**PE 16:1_16:0**

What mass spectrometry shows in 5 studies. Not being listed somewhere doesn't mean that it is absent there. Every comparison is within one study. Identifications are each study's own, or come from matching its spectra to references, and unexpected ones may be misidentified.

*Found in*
* feces (Homo sapiens) [1 study]
* U2OS cells (Homo sapiens) [1 study]
* liver (Macaca fascicularis) [1 study]
* blood serum (Macaca fascicularis) [1 study]
* hepatic portal vein serum (Macaca fascicularis) [1 study]
* feces (Mus musculus) [1 study]
* CD8+ T cells (Mus musculus) [1 study]

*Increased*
* feces of female C57BL/6J mice bearing subcutaneous tumors | high-cellulose purified diet with 8% inulin vs low-fiber purified diet, both with anti-PD-1 | 3.9× (n=6)

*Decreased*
* activated splenic naive CD8+ T cells from male C57BL/6J mice, cultured with anti-CD3, anti-CD28 and IL-2 for 24 h | G6pd knockout vs G6pd control | 3.4× (n=3)
* liver of aged male cynomolgus macaques | spontaneous type 2 diabetes vs healthy control, both on chow diet | 5× (n=3)
* human U2OS osteosarcoma cells expressing Dmr-PERK | dimerizer (24 h) vs untreated | 1.8× (n=3)